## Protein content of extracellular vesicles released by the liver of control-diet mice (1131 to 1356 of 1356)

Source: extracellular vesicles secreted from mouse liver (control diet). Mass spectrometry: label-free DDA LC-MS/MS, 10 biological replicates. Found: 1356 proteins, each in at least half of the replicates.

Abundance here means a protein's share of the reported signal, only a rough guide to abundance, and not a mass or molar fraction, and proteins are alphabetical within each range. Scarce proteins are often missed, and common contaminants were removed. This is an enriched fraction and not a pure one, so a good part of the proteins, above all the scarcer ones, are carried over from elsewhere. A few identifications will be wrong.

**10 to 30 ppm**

| gene | protein |
| --- | --- |
| Abraxas2 | BRISC complex subunit Abraxas 2 |
| Acad11 | Acyl-CoA dehydrogenase family member 11 |
| Actn1 | Alpha-actinin-1 |
| Ankfy1 | Rabankyrin-5 |
| Arfgap2 | ADP-ribosylation factor GTPase-activating protein 2 |
| Arhgdib | Rho GDP-dissociation inhibitor 2 |
| Asgr2 | Asialoglycoprotein receptor 2 |
| Atp6v1d | V-type proton ATPase subunit D |
| Atp6v1e1 | V-type proton ATPase subunit E 1 |
| Btf3l4 | Transcription factor BTF3 homolog 4 |
| Casp3 | Caspase-3 |
| Crat | Carnitine O-acetyltransferase |
| Cyp2c54 | Cytochrome P450 2C54 |
| Cyp3a13 | Cytochrome P450 3A13 |
| Dctn2 | Dynactin subunit 2 |
| Ddost | Dolichyl-diphosphooligosaccharide--protein glycosyltransferase 48 kDa subunit |
| Echdc2 | Enoyl-CoA hydratase domain-containing protein 2, mitochondrial |
| Eci2/Eci3 | Enoyl-CoA delta isomerase 2 |
| Eif4b | Eukaryotic translation initiation factor 4B |
| Eipr1 | EARP and GARP complex-interacting protein 1 |
| Fscn1 | Fascin |
| Gid8 | Glucose-induced degradation protein 8 homolog |
| Gstm3 | Glutathione S-transferase Mu 3 |
| Gstm4 | Glutathione S-transferase Mu 4 |
| Hnrnpl | Heterogeneous nuclear ribonucleoprotein L |
| Hspg2 | Basement membrane-specific heparan sulfate proteoglycan core protein |
| Lsr | Lipolysis-stimulated lipoprotein receptor |
| Map3k5/Map3k15 | Mitogen-activated protein kinase kinase kinase 5 |
| Metap1 | Methionine aminopeptidase 1 |
| Myo18a | Unconventional myosin-XVIIIa |
| Nudt5 | ADP-sugar pyrophosphatase |
| Pak2 | Serine/threonine-protein kinase PAK 2 |
| Pals2 | Protein PALS2 |
| Pgghg | Protein-glucosylgalactosylhydroxylysine glucosidase |
| Pnp | Purine nucleoside phosphorylase |
| Polr2a | DNA-directed RNA polymerase II subunit RPB1 |
| Ppm1a | Protein phosphatase 1A |
| Ppp5c | Serine/threonine-protein phosphatase 5 |
| Prcp | Lysosomal Pro-X carboxypeptidase |
| Ranbp10 | Ran-binding protein 10 |
| Rbp1 | Retinol-binding protein 1 |
| Retreg3 | Reticulophagy regulator 3 |
| Sf3a1 | Splicing factor 3A subunit 1 |
| Sirt2 | NAD-dependent protein deacetylase sirtuin-2 |
| Slc27a5 | Long-chain fatty acid transport protein 5 |
| Smap2 | Stromal membrane-associated protein 2 |
| Srp14 | Signal recognition particle 14 kDa protein |
| Sub1 | Activated RNA polymerase II transcriptional coactivator p15 |
| Tnpo1 | Transportin-1 |
| Uchl3/Uchl4 | Ubiquitin carboxyl-terminal hydrolase isozyme L3 |
| Wdr26 | WD repeat-containing protein 26 |

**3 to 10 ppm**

| symbol | protein name |
| --- | --- |
| Acad8 | Isobutyryl-CoA dehydrogenase, mitochondrial |
| Agmat | Guanidino acid hydrolase, mitochondrial |
| Aimp2 | Aminoacyl tRNA synthase complex-interacting multifunctional protein 2 |
| Alad | Delta-aminolevulinic acid dehydratase |
| Aldoc | Fructose-bisphosphate aldolase C |
| Ap3d1 | AP-3 complex subunit delta-1 |
| Arih1 | E3 ubiquitin-protein ligase ARIH1 |
| Arpc5l | Actin-related protein 2/3 complex subunit 5-like protein |
| Aspscr1 | Tether containing UBX domain for GLUT4 |
| Atg7 | Ubiquitin-like modifier-activating enzyme ATG7 |
| Atp11c | Phospholipid-transporting ATPase 11C |
| Atp5me | ATP synthase F(0) complex subunit e, mitochondrial |
| Bag3 | BAG family molecular chaperone regulator 3 |
| Birc6 | Dual E2 ubiquitin-conjugating enzyme/E3 ubiquitin-protein ligase BIRC6 |
| Blm | RecQ-like DNA helicase BLM |
| Bsg | Basigin |
| Btf3 | Transcription factor BTF3 |
| Capns1 | Calpain small subunit 1 |
| Cavin1 | Caveolae-associated protein 1 |
| Cavin2 | Caveolae-associated protein 2 |
| Ccdc25 | Coiled-coil domain-containing protein 25 |
| Ces1d | Carboxylesterase 1D |
| Ces1f | Carboxylesterase 1F |
| Chd4 | Chromodomain-helicase-DNA-binding protein 4 |
| Clic1 | Chloride intracellular channel protein 1 |
| Clint1 | Clathrin interactor 1 |
| Cmpk2 | UMP-CMP kinase 2, mitochondrial |
| Cnn3 | Calponin-3 |
| Commd7 | COMM domain-containing protein 7 |
| Coq9 | Ubiquinone biosynthesis protein COQ9, mitochondrial |
| Coro1a | Coronin-1A |
| Cox4i1 | Cytochrome c oxidase subunit 4 isoform 1, mitochondrial |
| Cpne3 | Copine-3 |
| Cstf1 | Cleavage stimulation factor subunit 1 |
| Ctbp1 | C-terminal-binding protein 1 |
| Ctnnb1 | Catenin beta-1 |
| Cyp2c40 | Cytochrome P450 2C40 |
| Cyp2c70 | Cytochrome P450 2C70 |
| Ddah2 | Putative hydrolase DDAH2 |
| Decr2 | Peroxisomal 2,4-dienoyl-CoA reductase [(3E)-enoyl-CoA-producing] |
| Des | Desmin |
| Dhrs11 | Dehydrogenase/reductase SDR family member 11 |
| Dhx15 | ATP-dependent RNA helicase DHX15 |
| Dkc1 | H/ACA ribonucleoprotein complex subunit DKC1 |
| Dnajb11 | DnaJ homolog subfamily B member 11 |
| Dpp9 | Dipeptidyl peptidase 9 |
| Dync1li2 | Cytoplasmic dynein 1 light intermediate chain 2 |
| Ebp | 3-beta-hydroxysteroid-Delta(8),Delta(7)-isomerase |
| Efhd2 | EF-hand domain-containing protein D2 |
| Eif2b1 | Translation initiation factor eIF2B subunit alpha |
| Eif2b5 | Translation initiation factor eIF2B subunit epsilon |
| Eif4h | Eukaryotic translation initiation factor 4H |
| Elob | Elongin-B |
| Fabp1 | Fatty acid-binding protein, liver |
| Faf1 | FAS-associated factor 1 |
| Fam114a1 | Protein Noxp20 |
| Fbxo22 | F-box only protein 22 |
| Fbxo3 | F-box only protein 3 |
| Fermt3 | Fermitin family homolog 3 |
| Fga | Fibrinogen alpha chain |
| Gas2 | Growth arrest-specific protein 2 |
| Gne | Bifunctional UDP-N-acetylglucosamine 2-epimerase/N-acetylmannosamine kinase |
| Gorasp2 | Golgi reassembly-stacking protein 2 |
| Gstm5 | Glutathione S-transferase Mu 5 |
| Gstm6 | Glutathione S-transferase Mu 6 |
| H1-5 | Histone H1.5 |
| Hacd3 | Very-long-chain (3R)-3-hydroxyacyl-CoA dehydratase 3 |
| Hectd3 | E3 ubiquitin-protein ligase HECTD3 |
| Hexb | Beta-hexosaminidase subunit beta |
| Hmga1 | High mobility group protein HMG-I/HMG-Y |
| Hmgcs1 | Hydroxymethylglutaryl-CoA synthase, cytoplasmic |
| Hprt1 | Hypoxanthine-guanine phosphoribosyltransferase |
| Hsd17b12 | Very-long-chain 3-oxoacyl-CoA reductase |
| Hspe1 | 10 kDa heat shock protein, mitochondrial |
| Igbp1 | Immunoglobulin-binding protein 1 |
| Igkc |  |
| Iigp1c | Interferon inducible GTPase 1C |
| Iqgap2 | Ras GTPase-activating-like protein IQGAP2 |
| Irgd | Interferon gamma inducible protein 47 |
| Itgb1 | Integrin beta-1 |
| Iyd | Iodotyrosine deiodinase 1 |
| Jup | Junction plakoglobin |
| Khsrp | Far upstream element-binding protein 2 |
| Kif13b | Kinesin-like protein |
| Lamp2 | Lysosome-associated membrane glycoprotein 2 |
| Lamtor1 | Ragulator complex protein LAMTOR1 |
| Lmna | Prelamin-A/C |
| Lonp1 | Lon protease homolog, mitochondrial |
| Lrrc59 | Leucine-rich repeat-containing protein 59 |
| Man2a1 | Alpha-mannosidase 2 |
| Mapre1 | Microtubule-associated protein RP/EB family member 1 |
| Mars1 | Methionine--tRNA ligase, cytoplasmic |
| Mavs | Mitochondrial antiviral-signaling protein |
| Mbp | Myelin basic protein |
| Mob1a/Mob1b | MOB kinase activator 1A |
| Mocos | Molybdenum cofactor sulfurase |
| Mug2 | Murinoglobulin-2 |
| Naa10 | N-alpha-acetyltransferase 10 |
| Nadsyn1 | Glutamine-dependent NAD(+) synthetase |
| Naxd | ATP-dependent (S)-NAD(P)H-hydrate dehydratase |
| Naxe | NAD(P)H-hydrate epimerase |
| Ndufs2 | NADH dehydrogenase [ubiquinone] iron-sulfur protein 2, mitochondrial |
| Nono | Non-POU domain-containing octamer-binding protein |
| Nqo1 | NAD(P)H dehydrogenase [quinone] 1 |
| Nup37 | Nucleoporin Nup37 |
| Oxsr1 | Serine/threonine-protein kinase OSR1 |
| Pdcd4 | Programmed cell death protein 4 |
| Pde2a | cGMP-dependent 3',5'-cyclic phosphodiesterase |
| Pdha1 | Pyruvate dehydrogenase E1 component subunit alpha, somatic form, mitochondrial |
| Pdlim5 | PDZ and LIM domain protein 5 |
| Pdxdc1 | Pyridoxal-dependent decarboxylase domain-containing protein 1 |
| Pef1 | Peflin |
| Pfkfb1 | 6-phosphofructo-2-kinase/fructose-2,6-bisphosphatase 1 |
| Pfkl | ATP-dependent 6-phosphofructokinase, liver type |
| Phyh | Phytanoyl-CoA dioxygenase, peroxisomal |
| Pitpnb | Phosphatidylinositol transfer protein beta isoform |
| Plin2 | Perilipin-2 |
| Pnkp | Bifunctional polynucleotide phosphatase/kinase |
| Polr2h | DNA-directed RNA polymerases I, II, and III subunit RPABC3 |
| Ppp4r2 | Serine/threonine-protein phosphatase 4 regulatory subunit 2 |
| Prpf8 | Pre-mRNA-processing-splicing factor 8 |
| Rab18 | Ras-related protein Rab-18 |
| Rbbp7 | Histone-binding protein RBBP7 |
| Rdh11 | Retinol dehydrogenase 11 |
| Rtn4 | Reticulon-4 |
| RTRAF | RNA transcription, translation and transport factor protein |
| Sbds | Ribosome maturation protein SBDS |
| Sdcbp | Syntenin-1 |
| Sec16a | Protein transport protein Sec16A |
| Serhl | Serine hydrolase-like protein |
| Serpinh1 | Serpin H1 |
| Sf3b2 | Splicing factor 3B subunit 2 |
| Sgta | Small glutamine-rich tetratricopeptide repeat-containing protein alpha |
| Sirt3 | NAD-dependent protein deacetylase sirtuin-3 |
| Skic2 | Superkiller complex protein 2 |
| Slc2a2 | Solute carrier family 2, facilitated glucose transporter member 2 |
| Smarcc2/Smarcc1 | SWI/SNF complex subunit SMARCC2 |
| Snrpa/Snrpb2 | U1 small nuclear ribonucleoprotein A |
| Snx6 | Sorting nexin-6 |
| Spag9 | C-Jun-amino-terminal kinase-interacting protein 4 |
| Spryd4 | SPRY domain-containing protein 4 |
| Srp68 | Signal recognition particle subunit SRP68 |
| Srp72 | Signal recognition particle subunit SRP72 |
| Srsf2 | Serine/arginine-rich splicing factor 2 |
| Ssbp1 | Single-stranded DNA-binding protein, mitochondrial |
| Sult1b1 | Sulfotransferase 1B1 |
| Tardbp | TAR DNA-binding protein 43 |
| Tmed2 | Transmembrane emp24 domain-containing protein 2 |
| Tmed9 | Transmembrane emp24 domain-containing protein 9 |
| Tmem33 | Transmembrane protein 33 |
| Tpk1 | Thiamine pyrophosphokinase 1 |
| Ugt3a2 | UDP-glucuronosyltransferase 3A2 |
| Usp15 | Ubiquitin carboxyl-terminal hydrolase 15 |
| Vta1 | Vacuolar protein sorting-associated protein VTA1 homolog |
| Washc5 | WASH complex subunit 5 |
| Zzef1 | Zinc finger ZZ-type and EF-hand domain-containing protein 1 |

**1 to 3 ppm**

| gene name | description |
| --- | --- |
| Apoa1 | Apolipoprotein A-I |
| Arl6ip1 | ADP-ribosylation factor-like protein 6-interacting protein 1 |
| Dcn | Decorin |
| Dek | Protein DEK |
| Eif3j1/Eif3j2 | Eukaryotic translation initiation factor 3 subunit J-A |
| FAM120A | Constitutive coactivator of PPAR-gamma-like protein 1 |
| Gc | Vitamin D-binding protein |
| Gch1 | GTP cyclohydrolase 1 |
| Kif5b | Kinesin-1 heavy chain |
| Kpna1 | Importin subunit alpha-5 |
| Lgals3bp | Galectin-3-binding protein |
| Mcee | Methylmalonyl-CoA epimerase, mitochondrial |
| Mecp2 | Methyl-CpG-binding protein 2 |
| Nat8f2 | N-acetyltransferase family 8 member 2 |
| Ndrg1 | Protein NDRG1 |
| Prelp | Prolargin |
| Reep5 | Receptor expression-enhancing protein 5 |
| Sepsecs | O-phosphoseryl-tRNA(Sec) selenium transferase |

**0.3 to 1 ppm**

| gene | description |
| --- | --- |
| Dhx36 | ATP-dependent DNA/RNA helicase DHX36 |